ppiD Periplasmic chaperone PpiD, Pseudomonas aeruginosa [Q9I2T8]

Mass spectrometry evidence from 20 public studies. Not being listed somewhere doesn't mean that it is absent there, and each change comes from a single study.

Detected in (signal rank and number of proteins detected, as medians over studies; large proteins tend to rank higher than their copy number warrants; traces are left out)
  cultured cells (Pseudomonas aeruginosa with Pseudomonas phage WCHPA-P1); no. 280 of 3400 (1 study)
  cultured cells; no. 280 of 2700 (15 studies, middle half 210 to 500)
  intracellular in epithelial cells (Pseudomonas aeruginosa with Homo sapiens); no. 500 of 4200 (1 study)
  cultured cells (Pseudomonas aeruginosa with Pseudomonas phage phiKZ); no. 620 of 3000 (2 studies, 140 to 1100)
  pellicle biofilm; no. 1300 of 1800 (1 study)

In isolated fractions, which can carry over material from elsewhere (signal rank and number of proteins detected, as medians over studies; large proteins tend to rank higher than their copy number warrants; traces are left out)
  cultured cells, extracellular vesicles; no. 150 of 1200 (1 study)
  cultured cells, soluble fraction; no. 610 of 2200 (1 study)

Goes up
  Pseudomonas aeruginosa clinical isolate LESB58 grown in cation-adjusted Mueller-Hinton broth | carbenicillin (4 h) vs untreated 4 h control | 2.3x (n=4)
  Pseudomonas aeruginosa UCBPP-PA14 cells in MOPS minimal medium | nutrient-replete growth vs 48 h nitrogen starvation | 3.7x (n=4)

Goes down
  Pseudomonas aeruginosa PAO1 cells grown in LB | lon disruption mutant vs wild type, at 0 min after spectinomycin | 1.6x (n=3)